Chlamydomonas reinhardtii Ascorbate peroxidase (apx1) [O49822]

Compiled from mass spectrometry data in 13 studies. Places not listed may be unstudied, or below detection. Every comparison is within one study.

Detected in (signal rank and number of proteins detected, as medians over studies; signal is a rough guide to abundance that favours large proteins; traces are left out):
  cultured cells — #440 of 1900 (11 studies, middle half 390 to 580)

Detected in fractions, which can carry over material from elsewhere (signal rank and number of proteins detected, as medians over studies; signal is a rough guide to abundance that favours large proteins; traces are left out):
  cultured cells, culture medium — #200 of 690 (1 study)

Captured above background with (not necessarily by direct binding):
  HA-tagged uS3 pull-down (chloramphenicol) vs wild-type untagged control pull-down — anti-HA pull-downs from Chlamydomonas reinhardtii cells — quantified only in uS3 chloramphenicol (n=3)